## Canis lupus PTK7 – Uncharacterized protein [E2RMT2]

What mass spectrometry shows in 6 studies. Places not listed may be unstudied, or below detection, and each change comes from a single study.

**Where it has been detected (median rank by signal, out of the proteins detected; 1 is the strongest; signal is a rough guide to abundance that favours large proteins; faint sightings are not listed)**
* mammary tumor  #480 of 2000 (1 study)
* endothelial colony-forming cells  #3900 of 7200 (1 study)

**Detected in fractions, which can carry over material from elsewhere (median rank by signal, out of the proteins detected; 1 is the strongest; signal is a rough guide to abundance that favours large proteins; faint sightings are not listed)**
* adipose-derived mesenchymal stem cells, culture medium  #130 of 580 (2 studies, 110 to 150)
* dog uterine stromal cells, extracellular vesicles  #260 of 2200 (1 study)

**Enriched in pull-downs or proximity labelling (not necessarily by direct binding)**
* claudin 1 pull-down vs GFP alone, in anti-GFP pull-downs from MDCK-C7 cells expressing tagged human claudins or GFP: 2.2x (n=4)
* claudin 14 pull-down vs GFP alone, in anti-GFP pull-downs from MDCK-C7 cells expressing tagged human claudins or GFP: 2.7x (n=4)
* claudin 15 pull-down vs GFP alone, in anti-GFP pull-downs from MDCK-C7 cells expressing tagged human claudins or GFP: 3.3x (n=4)
* claudin 18.1 pull-down vs GFP alone, in anti-GFP pull-downs from MDCK-C7 cells expressing tagged human claudins or GFP: 2.6x (n=4)
* claudin 18.2 pull-down vs GFP alone, in anti-GFP pull-downs from MDCK-C7 cells expressing tagged human claudins or GFP: 2.7x (n=4)